**Drosophila melanogaster Pyroxd1, Pyridine nucleotide-disulfide oxidoreductase domain-containing protein 1**

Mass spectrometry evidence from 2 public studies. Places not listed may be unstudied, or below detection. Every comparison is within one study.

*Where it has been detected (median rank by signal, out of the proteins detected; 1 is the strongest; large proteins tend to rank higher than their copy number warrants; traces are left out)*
* larva  rank 2400 of 5000 (1 study)
* prepupa  rank 3200 of 6900 (1 study)

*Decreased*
* P. entomophila infection (16 h) vs uninfected, in dissected guts of adult female Drosophila melanogaster: 1.5x (n=5)